# Smallest versus middle-sized size-exclusion subpopulations of human cardiac progenitor cell small extracellular vesicles

Small extracellular vesicles released by cultured human cardiac progenitor cells into serum-free medium were separated by size-exclusion chromatography. The smallest-particle pool is compared here with the middle-sized pool, which carries classic exosome machinery.

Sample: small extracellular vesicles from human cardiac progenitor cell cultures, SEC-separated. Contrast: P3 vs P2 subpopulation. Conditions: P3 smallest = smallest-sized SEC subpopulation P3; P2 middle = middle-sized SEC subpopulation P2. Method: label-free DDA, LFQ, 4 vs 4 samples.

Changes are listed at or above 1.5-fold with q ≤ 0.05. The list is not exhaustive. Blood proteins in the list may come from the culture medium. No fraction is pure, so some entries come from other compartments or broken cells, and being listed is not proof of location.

Of 714 proteins compared, 79 were higher and 156 lower in “P3 smallest” than in “P2 middle”.

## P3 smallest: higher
MRC2 (C-type mannose receptor 2): 74-fold, 4/4 agree, q=0.0001; APP (Amyloid-beta precursor protein): 22-fold, 4/4 agree, q=0.0002; FRAS1 (Extracellular matrix organizing protein FRAS1): 14-fold, 4/4 agree, q=0.005; C1R (Complement C1r subcomponent): 8.4-fold, 4/4 agree, q=0.0002; SPARC (SPARC): 8.2-fold, 4/4 agree, q=0.0003; FBN2 (Fibrillin-2): 7.9-fold, 4/4 agree, q=0.001; CSF1 (Macrophage colony-stimulating factor 1): 7.8-fold, 4/4 agree, q=0.02; RARRES1 (Retinoic acid receptor responder protein 1): 7.2-fold, 4/4 agree, q=0.002; PCOLCE (Procollagen C-endopeptidase enhancer 1): 7.1-fold, 4/4 agree, q=0.04; FLNC (Filamin-C): 5.9-fold, 4/4 agree, q=0.01; HSPA5 (Endoplasmic reticulum chaperone BiP): 5.5-fold, 4/4 agree, q=7e-05; GPI (Glucose-6-phosphate isomerase): 5.2-fold, 4/4 agree, q=0.003.
TIMP2 (Metalloproteinase inhibitor 2): 4.5-fold, 4/4 agree, q=0.003; DCN (Decorin): 4.1-fold, 4/4 agree, q=0.001; LAMA2 (Laminin subunit alpha-2): 4-fold, 4/4 agree, q=0.04; RPL10A (Large ribosomal subunit protein uL1): 4-fold, 4/4 agree, q=0.003; FBLN1 (Fibulin-1): 3.8-fold, 4/4 agree, q=0.001; LRP1 (Prolow-density lipoprotein receptor-related protein 1): 3.7-fold, 4/4 agree, q=0.001; FBN1 (Fibrillin-1): 3.6-fold, 4/4 agree, q=7e-05; LUM (Lumican): 3.5-fold, 4/4 agree, q=0.01; CFH (Complement factor H): 3.4-fold, 4/4 agree, q=0.009; ANXA5 (Annexin A5): 3.2-fold, 4/4 agree, q=0.003; TPI1 (Triosephosphate isomerase): 3.2-fold, 4/4 agree, q=0.004; THBS4 (Thrombospondin-4): 3.2-fold, 4/4 agree, q=0.002.
CLSTN1 (Calsyntenin-1): 3-fold, 4/4 agree, q=0.004; CALM3/CALM2/CALM1 (Calmodulin-3): 2.6-fold, 4/4 agree, q=0.004; MMP2 (72 kDa type IV collagenase): 2.5-fold, 4/4 agree, q=0.007; YWHAE (14-3-3 protein epsilon): 2.5-fold, 4/4 agree, q=0.01; FLNB (Filamin-B): 2.5-fold, 4/4 agree, q=0.004; LGALS3BP (Galectin-3-binding protein): 2.5-fold, 4/4 agree, q=0.007; FN1 (Fibronectin): 2.4-fold, 4/4 agree, q=0.005; TPM4 (Tropomyosin alpha-4 chain): 2.4-fold, 4/4 agree, q=0.007; FSTL1 (Follistatin-related protein 1): 2.3-fold, 4/4 agree, q=0.009; NME2/NME2P1 (Nucleoside diphosphate kinase B): 2.3-fold, 4/4 agree, q=0.004; TIMP1 (Metalloproteinase inhibitor 1): 2.2-fold, 4/4 agree, q=0.01; HSPA9 (Stress-70 protein, mitochondrial): 2.2-fold, 4/4 agree, q=0.01.
FBLN2 (Fibulin-2): 2.2-fold, 4/4 agree, q=0.01; YWHAZ (14-3-3 protein zeta/delta): 2.2-fold, 4/4 agree, q=0.02; COL4A1 (Collagen alpha-1(IV) chain): 2.2-fold, 4/4 agree, q=0.04; ADAM17 (Disintegrin and metalloproteinase domain-containing protein 17): 2.1-fold, 2/2 agree, q=0.04; THBS3 (Thrombospondin-3): 2.1-fold, 4/4 agree, q=0.02; SH3BGRL3 (SH3 domain-binding glutamic acid-rich-like protein 3): 2.1-fold, 4/4 agree, q=0.03; YWHAB (14-3-3 protein beta/alpha): 2.1-fold, 4/4 agree, q=0.04; PHGDH (D-3-phosphoglycerate dehydrogenase): 2.1-fold, 4/4 agree, q=0.04; THBS2 (Thrombospondin-2): 2-fold, 4/4 agree, q=0.005; HSPA4 (Heat shock 70 kDa protein 4): 2-fold, 3/3 agree, q=0.02; RPS5 (Small ribosomal subunit protein uS7): 2-fold, 4/4 agree, q=0.007; YWHAH (14-3-3 protein eta): 2-fold, 4/4 agree, q=0.01.
UGGT1 (UDP-glucose:glycoprotein glucosyltransferase 1): 2-fold, 4/4 agree, q=0.02; OAF (Out at first protein homolog): 2-fold, 3/3 agree, q=0.04; SRPX2 (Sushi repeat-containing protein SRPX2): 1.9-fold, 4/4 agree, q=0.009; YWHAG (14-3-3 protein gamma): 1.9-fold, 4/4 agree, q=0.02; PGAM1/PGAM2 (Phosphoglycerate mutase 1): 1.9-fold, 4/4 agree, q=0.02; ACTR1A (Alpha-centractin): 1.9-fold, 4/4 agree, q=0.01; FAT4 (Protocadherin Fat 4): 1.9-fold, 4/4 agree, q=0.01; TGFB1 (Transforming growth factor beta-1 proprotein): 1.8-fold, 4/4 agree, q=0.008; GPC1 (Glypican-1): 1.8-fold, 4/4 agree, q=0.02; ACTN4 (Alpha-actinin-4): 1.8-fold, 4/4 agree, q=0.01; COL4A2 (Collagen alpha-2(IV) chain): 1.8-fold, 4/4 agree, q=0.02; LDHA (L-lactate dehydrogenase A chain): 1.8-fold, 4/4 agree, q=0.02.
LTBP2 (Latent-transforming growth factor beta-binding protein 2): 1.8-fold, 4/4 agree, q=0.007; ALDOA (Fructose-bisphosphate aldolase A): 1.8-fold, 4/4 agree, q=0.03; ACTN1 (Alpha-actinin-1): 1.7-fold, 4/4 agree, q=0.03; FAT1 (Protocadherin Fat 1): 1.7-fold, 4/4 agree, q=0.008; EFEMP1 (EGF-containing fibulin-like extracellular matrix protein 1): 1.7-fold, 4/4 agree, q=0.008; QSOX2 (Sulfhydryl oxidase 2): 1.7-fold, 4/4 agree, q=0.03; ANXA6 (Annexin A6): 1.7-fold, 4/4 agree, q=0.05; ENO1 (Alpha-enolase): 1.6-fold, 4/4 agree, q=0.05; PRDX2 (Peroxiredoxin-2): 1.6-fold, 4/4 agree, q=0.03; DYNC1H1 (Cytoplasmic dynein 1 heavy chain 1): 1.6-fold, 4/4 agree, q=0.02; GAPDH (Glyceraldehyde-3-phosphate dehydrogenase): 1.6-fold, 4/4 agree, q=0.02; ACLY (ATP-citrate synthase): 1.6-fold, 4/4 agree, q=0.04.
CLU (Clusterin): 1.6-fold, 4/4 agree, q=0.03.

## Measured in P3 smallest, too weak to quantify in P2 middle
CALR (Calreticulin): 4/4 replicates; SOD1 (Superoxide dismutase [Cu-Zn]): 4/4 replicates; CAD (Multifunctional protein CAD): 4/4 replicates; PSMA6 (Proteasome subunit alpha type-6): 4/4 replicates; C1S (Complement C1s subcomponent): 4/4 replicates; NUCB1 (Nucleobindin-1): 4/4 replicates.

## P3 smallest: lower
TSG101 (Tumor susceptibility gene 101 protein): 10-fold, 4/4 agree, q=7e-06; COL3A1 (Collagen alpha-1(III) chain): 9.8-fold, 4/4 agree, q=1e-05; DIP2B (Disco-interacting protein 2 homolog B): 8.8-fold, 4/4 agree, q=2e-05; MAP4K4 (Mitogen-activated protein kinase kinase kinase kinase 4): 7.1-fold, 4/4 agree, q=3e-05; ARRDC1 (Arrestin domain-containing protein 1): 6.9-fold, 3/3 agree, q=6e-05; LAMA1 (Laminin subunit alpha-1): 6.4-fold, 4/4 agree, q=0.004; COL1A2 (Collagen alpha-2(I) chain): 6.2-fold, 4/4 agree, q=2e-05; ATP2B4 (Plasma membrane calcium-transporting ATPase 4): 6.2-fold, 3/3 agree, q=0.01; COL1A1 (Collagen alpha-1(I) chain): 6.1-fold, 4/4 agree, q=7e-05; SSC5D (Soluble scavenger receptor cysteine-rich domain-containing protein SSC5D): 5.8-fold, 4/4 agree, q=6e-05.
UBC/UBB/UBA52 (Polyubiquitin-C): 5.3-fold, 4/4 agree, q=0.0004; PDCD6IP (Programmed cell death 6-interacting protein): 5.3-fold, 4/4 agree, q=2e-05; HAPLN1 (Hyaluronan and proteoglycan link protein 1): 5.3-fold, 4/4 agree, q=7e-05; GJA1 (Gap junction alpha-1 protein): 5.2-fold, 4/4 agree, q=0.001; MVB12A (Multivesicular body subunit 12A): 5.2-fold, 4/4 agree, q=7e-05; VPS28 (Vacuolar protein sorting-associated protein 28 homolog): 5.1-fold, 4/4 agree, q=2e-05; PTTG1IP (Pituitary tumor-transforming gene 1 protein-interacting protein): 5-fold, 3/3 agree, q=8e-05; VPS37B (Vacuolar protein sorting-associated protein 37B): 4.9-fold, 4/4 agree, q=6e-05; DNAJA1 (DnaJ homolog subfamily A member 1): 4.6-fold, 3/3 agree, q=0.0001; PTGFRN (Prostaglandin F2 receptor negative regulator): 4.6-fold, 4/4 agree, q=7e-05.
SDCBP (Syntenin-1): 4.4-fold, 4/4 agree, q=2e-05; ADAM9 (Disintegrin and metalloproteinase domain-containing protein 9): 4.2-fold, 4/4 agree, q=0.0002; IGSF8 (Immunoglobulin superfamily member 8): 4.2-fold, 4/4 agree, q=7e-05; VCAN (Versican core protein): 4.1-fold, 4/4 agree, q=7e-05; HAPLN3 (Hyaluronan and proteoglycan link protein 3): 4.1-fold, 4/4 agree, q=0.0007; SRI (Sorcin): 4-fold, 3/3 agree, q=0.0005; MYOF (Myoferlin): 4-fold, 4/4 agree, q=0.004; CD81 (CD81 antigen): 3.9-fold, 4/4 agree, q=0.0001; AGRN (Agrin): 3.9-fold, 4/4 agree, q=7e-05; PDCD6 (Programmed cell death protein 6): 3.8-fold, 4/4 agree, q=0.0002.
TSPAN9 (Tetraspanin-9): 3.7-fold, 4/4 agree, q=7e-05; LHFPL2 (LHFPL tetraspan subfamily member 2 protein): 3.6-fold, 2/2 agree, q=0.004; LAMA5 (Laminin subunit alpha-5): 3.6-fold, 4/4 agree, q=0.0003; ADAM10 (Disintegrin and metalloproteinase domain-containing protein 10): 3.5-fold, 4/4 agree, q=0.0002; EDIL3 (EGF-like repeat and discoidin I-like domain-containing protein 3): 3.4-fold, 4/4 agree, q=0.01; PLSCR3 (Phospholipid scramblase 3): 3.4-fold, 4/4 agree, q=0.0004; MPZL1 (Myelin protein zero-like protein 1): 3.4-fold, 3/3 agree, q=0.008; CXADR (Coxsackievirus and adenovirus receptor): 3.4-fold, 3/3 agree, q=0.009; CPNE3 (Copine-3): 3.4-fold, 3/3 agree, q=0.002; CD63 (CD63 antigen): 3.3-fold, 3/3 agree, q=0.0005.
EVA1B (Protein eva-1 homolog B): 3.2-fold, 4/4 agree, q=0.007; ITGA4 (Integrin alpha-4): 3.2-fold, 4/4 agree, q=0.0009; HEG1 (Protein HEG homolog 1): 3.2-fold, 4/4 agree, q=0.0003; CD9 (CD9 antigen): 3.1-fold, 4/4 agree, q=0.006; ADGRE5 (Adhesion G protein-coupled receptor E5): 3.1-fold, 4/4 agree, q=0.0004; NEDD4 (E3 ubiquitin-protein ligase NEDD4): 3.1-fold, 3/3 agree, q=0.006; KIRREL1 (Kin of IRRE-like protein 1): 3.1-fold, 3/3 agree, q=0.002; ITGA11 (Integrin alpha-11): 3.1-fold, 4/4 agree, q=0.02; BROX (BRO1 domain-containing protein BROX): 3.1-fold, 3/3 agree, q=0.002; SLC38A2 (Sodium-coupled neutral amino acid symporter 2): 3-fold, 4/4 agree, q=0.001.
COL18A1 (Collagen alpha-1(XVIII) chain): 2.9-fold, 4/4 agree, q=0.0004; TSPAN4 (Tetraspanin-4): 2.9-fold, 2/2 agree, q=0.03; TTYH3 (Protein tweety homolog 3): 2.9-fold, 4/4 agree, q=0.001; HSPG2 (Basement membrane-specific heparan sulfate proteoglycan core protein): 2.9-fold, 4/4 agree, q=0.005; ANXA11 (Annexin A11): 2.9-fold, 4/4 agree, q=0.0008; ICAM1 (Intercellular adhesion molecule 1): 2.9-fold, 4/4 agree, q=0.003; ITGA6 (Integrin alpha-6): 2.9-fold, 4/4 agree, q=0.003; F11R (Junctional adhesion molecule A): 2.8-fold, 2/2 agree, q=0.007; MELTF (Melanotransferrin): 2.8-fold, 3/3 agree, q=0.002; EFNB1 (Ephrin-B1): 2.8-fold, 4/4 agree, q=0.003.
LAMB2 (Laminin subunit beta-2): 2.7-fold, 4/4 agree, q=0.004; RRAS2 (Ras-related protein R-Ras2): 2.7-fold, 4/4 agree, q=0.007; VPS25 (Vacuolar protein-sorting-associated protein 25): 2.6-fold, 3/3 agree, q=0.002; BMPER (BMP-binding endothelial regulator protein): 2.6-fold, 4/4 agree, q=0.006; TSPAN14 (Tetraspanin-14): 2.6-fold, 4/4 agree, q=0.002; ANXA7 (Annexin A7): 2.6-fold, 3/3 agree, q=0.007; ITGA3 (Integrin alpha-3): 2.6-fold, 4/4 agree, q=0.002; CEMIP2 (Cell surface hyaluronidase CEMIP2): 2.5-fold, 4/4 agree, q=0.005; EPHA2 (Ephrin type-A receptor 2): 2.5-fold, 4/4 agree, q=0.001; RAP2B (Ras-related protein Rap-2b): 2.5-fold, 4/4 agree, q=0.003.
CD59 (CD59 glycoprotein): 2.5-fold, 4/4 agree, q=0.05; SLC39A10 (Zinc transporter ZIP10): 2.5-fold, 3/3 agree, q=0.02; MFGE8 (Lactadherin): 2.4-fold, 4/4 agree, q=0.004; MRGPRF (Mas-related G-protein coupled receptor member F): 2.4-fold, 3/3 agree, q=0.004; PLAUR (Urokinase plasminogen activator surface receptor): 2.4-fold, 3/3 agree, q=0.01; TOM1 (Target of Myb1 membrane trafficking protein): 2.4-fold, 3/3 agree, q=0.04; YES1 (Tyrosine-protein kinase Yes): 2.4-fold, 4/4 agree, q=0.01; SCARB2 (Lysosome membrane protein 2): 2.4-fold, 4/4 agree, q=0.007; CD200 (OX-2 membrane glycoprotein): 2.4-fold, 4/4 agree, q=0.004; COL6A2 (Collagen alpha-2(VI) chain): 2.4-fold, 4/4 agree, q=0.005.
ITGB1 (Integrin beta-1): 2.3-fold, 4/4 agree, q=0.002; RAB7A (Ras-related protein Rab-7a): 2.3-fold, 4/4 agree, q=0.002; DMBT1 (Scavenger receptor cysteine-rich domain-containing protein DMBT1): 2.3-fold, 4/4 agree, q=0.01; GGT5 (Glutathione hydrolase 5 proenzyme): 2.3-fold, 4/4 agree, q=0.002; SLC44A1 (Choline transporter-like protein 1): 2.3-fold, 4/4 agree, q=0.003; RAP2C (Ras-related protein Rap-2c): 2.3-fold, 2/2 agree, q=0.02; CNP (2',3'-cyclic-nucleotide 3'-phosphodiesterase): 2.3-fold, 4/4 agree, q=0.004; LAMC1 (Laminin subunit gamma-1): 2.3-fold, 4/4 agree, q=0.004; COL6A1 (Collagen alpha-1(VI) chain): 2.2-fold, 4/4 agree, q=0.006; LAMB1 (Laminin subunit beta-1): 2.2-fold, 4/4 agree, q=0.004.
TPBG (Trophoblast glycoprotein): 2.2-fold, 3/3 agree, q=0.03; ATP1B3 (Sodium/potassium-transporting ATPase subunit beta-3): 2.2-fold, 4/4 agree, q=0.01; ARL8B/ARL8A (ADP-ribosylation factor-like protein 8B): 2.2-fold, 4/4 agree, q=0.02; ITGAV (Integrin alpha-V): 2.2-fold, 4/4 agree, q=0.007; ZDHHC5 (Palmitoyltransferase ZDHHC5): 2.1-fold, 3/3 agree, q=0.03; EHD2 (EH domain-containing protein 2): 2.1-fold, 4/4 agree, q=0.007; PEF1 (Peflin): 2.1-fold, 3/3 agree, q=0.02; ITGA2 (Integrin alpha-2): 2.1-fold, 4/4 agree, q=0.009; PECAM1 (Platelet endothelial cell adhesion molecule): 2.1-fold, 4/4 agree, q=0.01; BANF1 (Barrier-to-autointegration factor): 2.1-fold, 4/4 agree, q=0.03.
CHMP2A (Charged multivesicular body protein 2a): 2.1-fold, 2/2 agree, q=0.05; EHD4 (EH domain-containing protein 4): 2.1-fold, 4/4 agree, q=0.004; CDCP1 (CUB domain-containing protein 1): 2.1-fold, 4/4 agree, q=0.02; TNC (Tenascin): 2.1-fold, 4/4 agree, q=0.007; MMP14 (Matrix metalloproteinase-14): 2.1-fold, 4/4 agree, q=0.007; SLC12A2 (Solute carrier family 12 member 2): 2-fold, 3/3 agree, q=0.03; TSPAN6 (Tetraspanin-6): 2-fold, 3/3 agree, q=0.02; ITGA5 (Integrin alpha-5): 2-fold, 4/4 agree, q=0.007; NT5E (5'-nucleotidase): 2-fold, 4/4 agree, q=0.004; MME (Neprilysin): 2-fold, 4/4 agree, q=0.02.
RAC1/RAC3 (Ras-related C3 botulinum toxin substrate 1): 2-fold, 4/4 agree, q=0.01; B2M (Beta-2-microglobulin): 2-fold, 3/3 agree, q=0.02; HRAS (GTPase HRas): 2-fold, 3/3 agree, q=0.05; NID2 (Nidogen-2): 2-fold, 4/4 agree, q=0.02; RALA (Ras-related protein Ral-A): 1.9-fold, 4/4 agree, q=0.009; ANPEP (Aminopeptidase N): 1.9-fold, 4/4 agree, q=0.02; CACNA2D1 (Voltage-dependent calcium channel subunit alpha-2/delta-1): 1.9-fold, 4/4 agree, q=0.02; MCAM (Cell surface glycoprotein MUC18): 1.9-fold, 4/4 agree, q=0.03; IST1 (IST1 homolog): 1.9-fold, 4/4 agree, q=0.02; LAMA4 (Laminin subunit alpha-4): 1.9-fold, 4/4 agree, q=0.02.
STOM (Stomatin): 1.9-fold, 4/4 agree, q=0.006; CD55 (Complement decay-accelerating factor): 1.8-fold, 4/4 agree, q=0.02; RHOA (Transforming protein RhoA): 1.8-fold, 4/4 agree, q=0.02; NID1 (Nidogen-1): 1.8-fold, 4/4 agree, q=0.02; PDGFRB (Platelet-derived growth factor receptor beta): 1.8-fold, 4/4 agree, q=0.02; COL6A3 (Collagen alpha-3(VI) chain): 1.8-fold, 4/4 agree, q=0.02; RRAS (Ras-related protein R-Ras): 1.8-fold, 4/4 agree, q=0.04; ATP1A1 (Sodium/potassium-transporting ATPase subunit alpha-1): 1.8-fold, 4/4 agree, q=0.03; PTX3 (Pentraxin-related protein PTX3): 1.8-fold, 4/4 agree, q=0.02; SNAP23 (Synaptosomal-associated protein 23): 1.7-fold, 4/4 agree, q=0.04.
EMILIN1 (EMILIN-1): 1.7-fold, 4/4 agree, q=0.03; COL12A1 (Collagen alpha-1(XII) chain): 1.7-fold, 4/4 agree, q=0.05; ADAMTS12 (A disintegrin and metalloproteinase with thrombospondin motifs 12): 1.7-fold, 4/4 agree, q=0.02; TFRC (Transferrin receptor protein 1): 1.6-fold, 4/4 agree, q=0.04; NRAS (GTPase NRas): 1.6-fold, 4/4 agree, q=0.03.

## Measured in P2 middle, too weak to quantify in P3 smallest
FLOT2 (Flotillin-2): 4/4 replicates; DNAJA2 (DnaJ homolog subfamily A member 2): 4/4 replicates; FMNL2 (Formin-like protein 2): 4/4 replicates; VPS36 (Vacuolar protein-sorting-associated protein 36): 4/4 replicates; CAPN5 (Calpain-5): 4/4 replicates; TMEM106B (Transmembrane protein 106B): 4/4 replicates; NPC1 (NPC intracellular cholesterol transporter 1): 4/4 replicates; FMNL3 (Formin-like protein 3): 4/4 replicates; MITD1 (MIT domain-containing protein 1): 4/4 replicates; PLEKHB2 (Pleckstrin homology domain-containing family B member 2): 4/4 replicates; ACP2 (Lysosomal acid phosphatase): 4/4 replicates; ATP6V0D1 (V-type proton ATPase subunit d 1): 4/4 replicates; RAB5A (Ras-related protein Rab-5A): 4/4 replicates; PTPRF (Receptor-type tyrosine-protein phosphatase F): 4/4 replicates; SCAMP3 (Secretory carrier-associated membrane protein 3): 4/4 replicates; SLC7A2 (Cationic amino acid transporter 2): 4/4 replicates; ITCH (E3 ubiquitin-protein ligase Itchy homolog): 4/4 replicates; PACSIN3 (Protein kinase C and casein kinase substrate in neurons protein 3): 4/4 replicates; WBP2 (WW domain-binding protein 2): 4/4 replicates; MYRF (Myelin regulatory factor): 4/4 replicates; PLXND1 (Plexin-D1): 4/4 replicates.

Compared with the middle pool, the smallest pool is richer in secreted matrix proteins (SPARC, decorin, lumican, fibulins, fibrillins, MMP2), complement C1r and C1s, and ER and Golgi luminal proteins (BiP, calreticulin, nucleobindin-1). The proteasome subunit PSMA6 is also higher. The middle pool instead retains ESCRT machinery, the tetraspanins CD9 and CD81, syntenin-1 and ALIX.